**Sus scrofa ME2 – Malic enzyme [A0A286ZNS2]**

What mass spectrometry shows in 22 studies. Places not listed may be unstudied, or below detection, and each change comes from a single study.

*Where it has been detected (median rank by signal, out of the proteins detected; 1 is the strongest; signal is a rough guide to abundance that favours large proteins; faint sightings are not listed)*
anterior pituitary cells [rank 220 of 6400 (1 study)]
oocytes [rank 140 of 1700 (1 study)]
peripheral blood mononuclear cells [rank 190 of 2800 (1 study)]
pituitary gland [rank 340 of 6400 (1 study)]
stomach fundus [rank 310 of 2400 (1 study)]
jejunum [rank 400 of 3500 (1 study)]
pancreatic ductal organoids [rank 630 of 8300 (1 study)]
ileum [rank 410 of 3300 (1 study)]
caudate nucleus [rank 590 of 5100 (1 study)]
duodenum [rank 610 of 3500 (1 study)]
left atrium [rank 870 of 5200 (1 study)]
stomach pylorus [rank 700 of 3000 (1 study)]
right atrium [rank 940 of 5200 (1 study)]
cerebral cortex [rank 930 of 4600 (1 study)]
jejunum [rank 540 of 1300 (1 study)]
left ventricle [rank 1100 of 5000 (1 study)]
right ventricle [rank 1100 of 5000 (1 study)]
jejunum (Sus scrofa domesticus with Porcine epidemic diarrhea virus) [rank 640 of 1300 (1 study)]
distal colon [rank 1100 of 3200 (1 study)]
lung lower lobe [rank 1200 of 3200 (1 study)]
lung [rank 1800 of 6100 (1 study)]
lung upper lobe [rank 1200 of 2900 (1 study)]
lung [rank 1600 of 4600 (1 study)]
cecum [rank 1400 of 3500 (1 study)]
heart left ventricle [rank 1600 of 3500 (1 study)]
kidney [rank 1600 of 3300 (1 study)]
IPEC-J2 cells [rank 1400 of 2000 (1 study)]
IPEC-J2 cells (Sus scrofa with Salmonella enterica) [rank 1400 of 2100 (1 study)]
airway leukocytes [rank 1600 of 2400 (1 study)]
heart [rank 1600 of 2400 (1 study)]
granulosa cells [rank 2100 of 3700 (2 studies, 2000 to 2100)]
endometrium [rank 2800 of 5100 (1 study)]
pancreas [rank 3200 of 6500 (2 studies, 2600 to 3800)]

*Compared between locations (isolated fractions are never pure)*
jejunum vs proximal colon, in gastrointestinal mucus of adult pig: 1.5× higher (n=3)